26S proteasome regulatory subunit 4 homolog A (RPT2A) in Arabidopsis thaliana

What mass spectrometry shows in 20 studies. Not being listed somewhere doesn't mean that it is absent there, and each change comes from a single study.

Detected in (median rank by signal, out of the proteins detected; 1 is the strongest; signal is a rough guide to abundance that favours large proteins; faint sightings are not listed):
  seed — no. 510 of 4600 (2 studies, 500 to 520)
  seedling — no. 700 of 5400 (8 studies, middle half 500 to 900)
  embryo — no. 650 of 1900 (1 study)
  leaf — no. 1500 of 3300 (2 studies, 1400 to 1500)
  whole plant — no. 3300 of 7600 (2 studies, 450 to 6200)

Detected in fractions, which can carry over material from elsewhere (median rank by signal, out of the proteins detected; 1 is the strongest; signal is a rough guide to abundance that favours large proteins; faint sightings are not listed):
  cultured cells, clathrin-coated vesicles — no. 220 of 3400 (1 study)
  seed, monosomes — no. 320 of 6300 (1 study)
  seed, polysomes — no. 370 of 5300 (1 study)

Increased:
  imbibed (48 h) vs freshly harvested seeds, polysomal fraction [seeds of Arabidopsis thaliana accession Col-0]: 3.8x (n=3)

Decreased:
  Cvi-0 vs Col-0, imbibed seeds, monosomal fraction [seeds of Arabidopsis thaliana accession Cvi-0 vs seeds of Arabidopsis thaliana accession Col-0]: 2.4x (n=3)

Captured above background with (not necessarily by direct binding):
  YFP-RH3 pull-down vs untransformed control, Pst DC3000 hrcC- inoculated [anti-GFP pull-downs from leaves of adult Arabidopsis thaliana plants inoculated with Pseudomonas syringae pv. tomato DC3000 hrcC-]: 5x (n=3)
  YFP-RH3 pull-down vs untransformed control, Pst DC3000 (HopZ1a) inoculated [anti-GFP pull-downs from leaves of adult Arabidopsis thaliana plants inoculated with Pseudomonas syringae pv. tomato DC3000 (HopZ1a)]: 4.7x (n=3)
  RPT4a pull-down vs untagged Col-0 control, both with ATP [affinity purifications from Arabidopsis thaliana seedlings]: 4.6x (n=3)

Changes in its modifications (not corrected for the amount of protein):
  K94 ubiquitination (K-ε-GG) (Q9SZD4): dexamethasone (10 µM, 6 h, VND7 induction) vs mock, in VND7-VP16-GR line [10-day-old Arabidopsis thaliana seedlings]: 1.7x higher (n=4)